Rattus norvegicus V-type proton ATPase subunit S1 (Atp6ap1)

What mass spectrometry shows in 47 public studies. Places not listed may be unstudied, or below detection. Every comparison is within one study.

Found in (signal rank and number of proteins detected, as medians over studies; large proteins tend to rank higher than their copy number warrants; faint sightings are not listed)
cerebrospinal fluid; rank 360 of 730 (2 studies, 220 to 500)
medial amygdala; rank 930 of 4500 (1 study)
neurointermediate lobe of pituitary; rank 1300 of 7400 (2 studies, 1100 to 1500)
INS-1E cells; rank 1500 of 10000 (1 study)
nucleus accumbens; rank 1200 of 5900 (2 studies, 440 to 2000)
kidney; rank 1300 of 5300 (2 studies, 1200 to 1300)
hippocampus; rank 1300 of 4800 (7 studies, 730 to 4500)
NR8383 macrophages; rank 680 of 1300 (1 study)
brain; rank 1000 of 2800 (5 studies, 700 to 2200)
biotube graft; rank 780 of 1600 (1 study)
NR8383 cells; rank 1200 of 3700 (2 studies, 820 to 1600)
oligodendrocyte precursor cells; rank 1200 of 3400 (1 study)
cultured neuronal cells; rank 1600 of 6300 (1 study)
neocortex; rank 1400 of 3300 (1 study)
spinal cord; rank 1900 of 5500 (4 studies, 900 to 2900)
INS-1 832/13 cells; rank 1500 of 3200 (1 study)
cortical neurons; rank 1900 of 4700 (1 study)
RCS cells; rank 1700 of 3400 (1 study)
PC12 cells; rank 1900 of 3600 (1 study)
frontal cortex; rank 2700 of 6700 (1 study)
atrial cardiomyocytes; rank 2500 of 4400 (1 study)
bone marrow mesenchymal stromal cells; rank 3400 of 7300 (1 study)
INS-1 cells; rank 2900 of 5000 (1 study)
medial prefrontal cortex; rank 2800 of 4500 (1 study)
heart; rank 3000 of 4600 (1 study)
glomerulus; rank 3500 of 6200 (1 study)
kidney tubules; rank 3400 of 5900 (1 study)
cerebellum molecular layer; rank 3500 of 5100 (1 study)
cardiomyocytes; rank 3700 of 5500 (1 study)
heart primordium; rank 4600 of 7200 (1 study)
primitive heart tube; rank 4600 of 7100 (1 study)

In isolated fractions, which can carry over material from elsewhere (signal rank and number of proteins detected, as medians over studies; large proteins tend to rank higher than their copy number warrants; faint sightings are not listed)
brain, synaptic vesicles; rank 72 of 2300 (2 studies, 39 to 100)
INS-1E cells, membranes; rank 770 of 9300 (1 study)
INS-1E cells, nucleus; rank 810 of 9300 (1 study)

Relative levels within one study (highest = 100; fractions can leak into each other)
brain 100, kidney 24, lung 7, testis 3
fractions of INS-1E cells: nucleus 100, membranes 65, whole 31, cytoplasm 3

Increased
angiotumoroids of primary rat breast tumor cells co-cultured with adipose-derived microvascular fragments in low-attachment culture vs spheroids of rat adipose-derived microvascular fragments grown in low-attachment culture | angiotumoroid (tumor cells plus microvascular fragments) vs microvascular fragment spheroid | 2× (n=4)

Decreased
rat INS-1E insulinoma cells | thapsigargin 200 nM (16 h) vs untreated | 2.6× (n=2)
rat INS-1E insulinoma cells | thapsigargin 200 nM (24 h) vs untreated | 2.9× (n=2)

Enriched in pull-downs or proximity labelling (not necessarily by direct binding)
anti-AKAP2 immunoprecipitations from primary rat cardiac fibroblasts | AKAP2 immunoprecipitation vs control IgG | quantified only in AKAP2 IP (n=3)

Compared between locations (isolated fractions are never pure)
Rattus norvegicus brain | synaptic vesicle fraction vs synaptosome fraction | 11× higher (n=3)
Rattus norvegicus INS-1E cells | cytoplasm vs total lysate | 20× lower (n=3)
Rattus norvegicus INS-1E cells | membrane fraction vs total lysate | 1.7× higher (n=3)
Rattus norvegicus INS-1E cells | nucleus vs total lysate | 3× higher (n=3)
Rattus norvegicus | liver vs brain | 15× lower (n=8, technical repeats)